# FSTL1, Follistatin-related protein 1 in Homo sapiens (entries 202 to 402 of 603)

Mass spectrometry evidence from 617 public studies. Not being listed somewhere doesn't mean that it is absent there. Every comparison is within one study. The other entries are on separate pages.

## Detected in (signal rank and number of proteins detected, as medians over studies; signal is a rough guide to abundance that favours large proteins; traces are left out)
HFFF-TERT fibroblasts (Homo sapiens with human cytomegalovirus) | no. 2700 of 5800 (1 study)
SK-N-SH cells (Homo sapiens with Severe acute respiratory syndrome coronavirus 2) | no. 2400 of 4600 (1 study)
N/TERT-1 keratinocytes | no. 2900 of 6900 (1 study)
RH36 cells | no. 2300 of 4300 (1 study)
carotid atherosclerotic plaque | no. 2400 of 4400 (1 study)
ERα-CALUX cells | no. 2400 of 4700 (1 study)
kidney organoids | no. 2100 of 3500 (1 study)
NIH:OVCAR-3 cells | no. 2500 of 4900 (1 study)
SW1990 cells | no. 3000 of 7000 (1 study)
GAMG cells | no. 3000 of 7000 (2 studies, 2200 to 3800)
mitral valve | no. 2000 of 3000 (1 study)
umbilical vein endothelial cells | no. 2800 of 5900 (3 studies, 2200 to 3500)
melanoma cells | no. 3200 of 7400 (1 study)
dermal lymphatic endothelial cells | no. 2500 of 4600 (1 study)
peripheral blood mononuclear cells | no. 3000 of 6500 (2 studies, 2700 to 3200)
SNU-423 cells | no. 3000 of 6600 (1 study)
brain microvascular endothelial cells | no. 2600 of 4900 (5 studies, 2300 to 3600)
Panc 10.05 cells | no. 2800 of 5500 (1 study)
A-498 cells | no. 3200 of 7400 (1 study)
CuFi-5 cells | no. 2300 of 3700 (1 study)
3D bone model | no. 2200 of 3300 (1 study)
HFF-1 cells (Homo sapiens with Human betaherpesvirus 5) | no. 2700 of 5100 (1 study)
tumor | no. 3000 of 6200 (1 study)
Merkel cell carcinoma xenograft tumor (Homo sapiens with Mus musculus) | no. 4000 of 11000 (1 study)
pancreatic cancer cell lines | no. 2300 of 3500 (1 study)
Flp-In 293 cells | no. 3400 of 7700 (1 study)
low-grade serous ovarian carcinoma cell lines | no. 2900 of 5500 (1 study)
HFFF2 cells (Homo sapiens with Human betaherpesvirus 5) | no. 3200 of 6800 (1 study)
RPTEC/TERT1 cells | no. 2500 of 4000 (1 study)
myocardium | no. 3100 of 6000 (1 study)
RCC4 cells | no. 3200 of 6300 (1 study)
H4 cells | no. 2900 of 5100 (1 study)
cardiac organoids | no. 2900 of 5100 (2 studies, 2300 to 3400)
trophoblast stem cells | no. 2900 of 5200 (2 studies)
HSMM-C3 cells | no. 2600 of 4100 (1 study)
iPSC-derived neural cells | no. 3700 of 8300 (1 study)
bone marrow stromal stem cells | no. 2500 of 3700 (1 study)
A431 cells | no. 3600 of 7900 (1 study)
heart left ventricle | no. 3000 of 5500 (3 studies, 620 to 3100)
right atrium | no. 3000 of 5200 (2 studies, 2600 to 3300)
pericytes | no. 3300 of 6500 (1 study)
left atrium | no. 3000 of 5300 (1 study)
NCI-H1975 cells | no. 3700 of 7900 (1 study)
urothelial cells (Homo sapiens with BK polyomavirus) | no. 3600 of 7500 (1 study)
luminal progenitor cells | no. 3200 of 5800 (1 study)
stem cell-derived cerebral organoids | no. 3200 of 5600 (1 study)
TIG-3 cells | no. 3500 of 6700 (1 study)
Huh7 xenograft tumor (Homo sapiens with Mus musculus) | no. 2900 of 4400 (1 study)
MDA-MB-231 cells | no. 3400 of 6100 (12 studies, middle half 2600 to 4400)
cortical organoids | no. 3100 of 4800 (1 study)
SK-MEL-28 cells | no. 4600 of 11000 (1 study)
SKOV3-IP1 cells | no. 3500 of 6300 (1 study)
iPSC-derived neurons | no. 3600 of 6600 (3 studies, 2300 to 3800)
urothelial cells | no. 3800 of 7500 (1 study)
liver sinusoidal endothelial cells | no. 3700 of 6800 (1 study)
ovarian tumor | no. 3900 of 7700 (2 studies, 3600 to 4200)
head and neck squamous cell carcinoma tumor | no. 4300 of 9200 (1 study)
lung | no. 4500 of 9800 (2 studies, 3700 to 5200)
NT2-D1 cells | no. 3100 of 4800 (1 study)
T-REx-293 cells | no. 4300 of 8900 (1 study)
giant cell tumor of bone cells | no. 3900 of 7000 (1 study)
oral squamous cell carcinoma | no. 3200 of 4600 (1 study)
colorectal tumor | no. 4700 of 10000 (1 study)
CD4+CCR6+ T cells | no. 3300 of 5000 (1 study)
induced neurons | no. 4200 of 8000 (2 studies, 3800 to 4600)
ovarian clear cell carcinoma cells | no. 3700 of 6100 (1 study)
CaOV3 cells | no. 3400 of 5000 (1 study)
A549 cells | no. 3800 of 6200 (3 studies, 820 to 4000)
breast | no. 3900 of 6600 (2 studies, 3300 to 4500)
KBM-7 cells | no. 4300 of 7500 (1 study)
aortic smooth muscle cells | no. 3600 of 5300 (1 study)
HEK293 Flp-In cells | no. 4600 of 8400 (1 study)
pluripotent stem cells | no. 3800 of 5600 (1 study)
tumor pericytes | no. 3900 of 5600 (1 study)
HEK293 cells | no. 4900 of 8800 (8 studies, middle half 3900 to 6200)
pancreatic neuroendocrine neoplasm | no. 4400 of 7000 (1 study)
renal proximal tubular epithelial cells | no. 4700 of 7500 (1 study)
PEO1 cells | no. 4300 of 6300 (1 study)
NCI-H1568 cells | no. 4600 of 7200 (1 study)
HEK293T cells | no. 4600 of 7200 (7 studies, 2400 to 6300)
renal proximal tubular epithelial cells (Homo sapiens with BK polyomavirus) | no. 4800 of 7500 (1 study)
HAP1 cells | no. 4800 of 7600 (5 studies, 4300 to 6400)
placenta barrier model | no. 4700 of 7200 (1 study)
THP-1 cells | no. 4800 of 7100 (1 study)
articular chondrocytes | no. 4900 of 7200 (1 study)
LM2 cells | no. 5000 of 7400 (1 study)
A2780 cells | no. 5100 of 7300 (1 study)
HCT116 cells | no. 6200 of 11000 (1 study)
iPSC-derived neuronal cells | no. 5300 of 7600 (1 study)
medulloblastoma | no. 5600 of 8200 (1 study)
Huh7 cells | no. 6400 of 10000 (2 studies, 5400 to 7300)
medulloblastoma tumor | no. 5700 of 8300 (1 study)
iPSC-derived macrophages | no. 6000 of 9100 (1 study)
D283 Med cells | no. 6500 of 9600 (1 study)

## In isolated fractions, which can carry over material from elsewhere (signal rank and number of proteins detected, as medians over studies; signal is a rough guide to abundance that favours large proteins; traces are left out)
Man-13 embryonic stem cells, culture medium | no. 3 of 2300 (1 study)
iPSC-derived astrocytes, culture medium | no. 5 of 3100 (1 study)
mesenchymal stromal cells, extracellular vesicles | no. 5 of 2200 (1 study)
hBMSC-TERT cells, culture medium | no. 2 of 180 (1 study)
cardiac fibroblasts, culture medium | no. 2 of 160 (1 study)
stem cells from human exfoliated deciduous teeth, culture medium | no. 9 of 2100 (1 study)
iPSC-derived cardiomyocytes, culture medium | no. 8 of 1500 (1 study)
dental pulp stem cells, culture medium | no. 11 of 2300 (1 study)
HCC4011 cells, culture medium | no. 9 of 850 (1 study)
WI-26 fibroblasts, culture medium | no. 16 of 2000 (1 study)
induced pluripotent stem cells, culture medium | no. 15 of 1600 (1 study)
bone marrow mesenchymal stromal cells, culture medium | no. 14 of 1100 (2 studies, 11 to 16)
HS-5 cells, culture medium | no. 19 of 1900 (1 study)
HEK293 cells, culture medium | no. 20 of 1900 (2 studies, 10 to 31)
HUVEC, culture medium | no. 27 of 3100 (1 study)
mesenchymal stem cells, culture medium | no. 16 of 950 (1 study)
LN-308 cells, culture medium | no. 18 of 1100 (1 study)
dermal fibroblasts, culture medium | no. 13 of 540 (3 studies, 9 to 29)
RPE-1 cells, culture medium | no. 12 of 410 (1 study)
myotubes, culture medium | no. 30 of 2500 (1 study)
adipose-derived mesenchymal stem cells, culture medium | no. 11 of 270 (1 study)
adipose-derived mesenchymal stromal cells, culture medium | no. 20 of 870 (4 studies, 10 to 34)
mesenchymal progenitors, culture medium | no. 10 of 190 (1 study)
ASC52telo cells, extracellular vesicles | no. 45 of 3700 (1 study)
adipocytes, culture medium | no. 30 of 1600 (1 study)
cancer-associated fibroblasts, culture medium | no. 37 of 2300 (2 studies, 15 to 59)
amniotic mesenchymal stem cells, culture medium | no. 26 of 970 (1 study)
amniotic epithelial cells, culture medium | no. 25 of 890 (1 study)
MDA-MB-231 cells, culture medium | no. 44 of 2700 (3 studies, 39 to 210)
adipose-derived stem cells, culture medium | no. 23 of 700 (1 study)
pancreatic stellate cells, culture medium | no. 41 of 2100 (1 study)
fibroblasts, culture medium | no. 32 of 970 (2 studies, 16 to 48)
HBEC34-KT cells, culture medium | no. 49 of 1400 (1 study)
mesenchymal stromal cells, culture medium | no. 18 of 150 (1 study)
HCC4006 cells, culture medium | no. 44 of 850 (1 study)
keratinocytes, culture medium | no. 58 of 1400 (2 studies, 55 to 60)
IMR-90 cells, culture medium | no. 28 of 270 (1 study)
osteochondral explant culture medium, culture medium | no. 42 of 450 (1 study)
amniotic fluid, depleted of abundant proteins (Homo sapiens with Human cytomegalovirus) | no. 63 of 960 (1 study)
A549 cells, culture medium | no. 77 of 1400 (3 studies, 45 to 120)
blood vessel organoids, secretome | no. 55 of 510 (1 study)
Wharton's jelly mesenchymal stem cells, culture medium | no. 28 of 120 (1 study)
HEK293T cells, culture medium | no. 100 of 1600 (1 study)
bone marrow mesenchymal stem cells, culture medium | no. 74 of 760 (2 studies, 34 to 110)
SW1573 cells, culture medium | no. 84 of 970 (1 study)
IMR-90 cells, soluble fraction | no. 240 of 7100 (1 study)
H1650 cells, culture medium | no. 83 of 730 (1 study)
aqueous humor, depleted of abundant proteins | no. 72 of 530 (1 study)
endometrial stromal cells, culture medium | no. 81 of 620 (1 study)
BxPC-3 cells, culture medium | no. 180 of 2600 (1 study)
hTERT-RPE1 cells, culture medium | no. 85 of 540 (1 study)
brain microvascular endothelial cells, extracellular vesicles | no. 170 of 2200 (2 studies, 96 to 250)
pancreatic ductal adenocarcinoma cells, secretome | no. 210 of 3100 (1 study)
3D bone model, culture medium | no. 190 of 2300 (1 study)
1411H cells, culture medium | no. 130 of 990 (1 study)
PANC-1 cells, culture medium | no. 190 of 2000 (2 studies, 83 to 290)
breast milk, milk serum | no. 59 of 200 (1 study)
cancer-associated myofibroblasts, culture medium | no. 130 of 1000 (1 study)
HCT116 cells, culture medium | no. 210 of 2500 (1 study)
HepaRG cells, culture medium | no. 69 of 260 (1 study)
glioblastoma cells, culture medium | no. 210 of 2300 (2 studies, 16 to 400)
nasal epithelial cells, mucus | no. 280 of 4000 (1 study)
cerebrospinal fluid, depleted of abundant proteins | no. 170 of 1500 (2 studies, 120 to 220)
SUIT-2 cells, culture medium | no. 200 of 1900 (1 study)
HNSCC cell lines, culture medium | no. 270 of 3000 (1 study)
H2228 cells, culture medium | no. 180 of 1300 (1 study)
NB-19 cells, culture medium | no. 140 of 750 (1 study)
N/TERT keratinocytes, culture medium | no. 150 of 740 (1 study)
breast cancer cell lines, culture medium | no. 210 of 1500 (1 study)
ascites, depleted of abundant proteins | no. 120 of 420 (1 study)
lung cancer cell lines, culture medium | no. 380 of 4100 (1 study)
Kelly cells, culture medium | no. 160 of 690 (1 study)
bronchial epithelial cells, mucus | no. 400 of 4000 (1 study)
cerebrospinal fluid, bead-enriched fraction | no. 190 of 880 (1 study)
MIA PaCa-2 cells, culture medium | no. 330 of 2500 (3 studies, 140 to 710)
pancreatic cancer cell lines, culture medium | no. 390 of 2900 (2 studies, 200 to 580)
RL95-2 cells, extracellular vesicles | no. 290 of 1400 (1 study)
fibroblasts, mitochondria | no. 380 of 2300 (1 study)
urine, extracellular vesicles | no. 440 of 2700 (3 studies, 130 to 610)
breast fibroblasts, extracellular vesicles | no. 370 of 1900 (1 study)
blood plasma, depleted of abundant proteins | no. 370 of 1600 (5 studies, 98 to 430)
cardiac progenitor cells, extracellular vesicles | no. 360 of 1300 (1 study)
fibroblasts, organelles | no. 820 of 6700 (1 study)
HaCaT cells, culture medium | no. 370 of 1300 (1 study)
cerebrospinal fluid, extracellular vesicles | no. 380 of 1300 (1 study)
HUVEC, extracellular matrix deposit | no. 470 of 1700 (1 study)
fibroblasts, organelles (Homo sapiens with Murine respirovirus) | no. 960 of 6700 (1 study)
iPSC-derived astrocytes, extracellular vesicles (Homo sapiens with JC polyomavirus) | no. 800 of 3600 (1 study)
colorectal cancer organoids, culture medium | no. 850 of 3700 (1 study)
iPSC-derived astrocytes, extracellular vesicles | no. 880 of 3600 (1 study)
fibroblasts, mitochondria-enriched membranes | no. 820 of 3100 (1 study)
engineered vascular tissue, soluble extract | no. 1300 of 8100 (1 study)
fibroblasts, nucleus | no. 1300 of 6600 (1 study)
fibroblasts, nucleus (Homo sapiens with Murine respirovirus) | no. 1400 of 6600 (1 study)
A549 cells, early endosomes (Homo sapiens with Influenza A virus) | no. 2000 of 7400 (1 study)

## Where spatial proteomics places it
endoplasmic reticulum (UniProt gives secreted) | MRC-5 cells, fibroblasts, HEK293 cells, CFBE41o- cells, A549 cells

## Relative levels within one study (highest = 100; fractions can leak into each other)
pleura cancer cell lines 100, thyroid cancer cells 57, central nervous system cancer cell lines 50, bone cancer cell lines 48, down to haematopoietic and lymphoid cancer cell lines 4
BT-549 cells 100, HCC1937 cells 31, HCC1569 cells 16, HCC1187 cells 14, down to MCF7 cells 8
MDA-MB-157 cells 100, SUM149PT cells 63, HCC38 cells 31, CAL-51 cells 26, down to MCF7 cells 12
BT-549 cells 100, HCC1937 cells 25, MDA-MB-231 cells 19, MDA-MB-453 cells 12, down to MDA-MB-468 cells 8
hepatic stellate cells 100, liver sinusoidal endothelial cells 8
foreskin fibroblasts 100, embryoid bodies 44, induced pluripotent stem cells 40
induced pluripotent stem cells 100, HT-29 cells 7, RKO cells 7
embryoid bodies 100, foreskin fibroblasts 58, embryonic stem cells 37
dermal fibroblasts culture medium 100, adipose-derived mesenchymal stromal cells culture medium 65, adipose-derived mesenchymal stromal cells extracellular vesicles 8, dermal fibroblasts extracellular vesicles 5
NALM-16 cells 100, RCH-ACV cells 54, CCRF-CEM cells 54, PEER cells 51, down to 380 cells 3
SU.86.86 cells 100, KYSE-270 cells 91